Daphnia magna APZ42_013550 – Ran-binding protein 17 [A0A162QLX9]

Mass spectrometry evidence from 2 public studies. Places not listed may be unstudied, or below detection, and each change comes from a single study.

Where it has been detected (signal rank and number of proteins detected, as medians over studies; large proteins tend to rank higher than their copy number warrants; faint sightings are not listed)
• whole organism: #1400 of 2300 (1 study)
• gut: #2100 of 5000 (1 study)
• whole body: #2200 of 4400 (1 study)